## Rattus norvegicus Shprh (SNF2 histone linker PHD RING helicase)

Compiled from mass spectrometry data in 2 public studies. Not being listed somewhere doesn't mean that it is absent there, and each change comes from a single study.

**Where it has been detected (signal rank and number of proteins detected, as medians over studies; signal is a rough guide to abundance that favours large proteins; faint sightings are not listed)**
• heart primordium [rank 2800 of 7200 (1 study)]
• primitive heart tube [rank 3000 of 7100 (1 study)]
• INS-1E cells [rank 5500 of 10000 (1 study)]

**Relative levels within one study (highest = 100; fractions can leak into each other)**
• fractions of INS-1E cells: membranes 100, nucleus 67, whole 43, cytoplasm 16

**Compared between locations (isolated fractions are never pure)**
• cytoplasm vs total lysate, in Rattus norvegicus INS-1E cells: 3.4-fold lower (n=3)
• membrane fraction vs total lysate, in Rattus norvegicus INS-1E cells: 1.9-fold higher (n=3)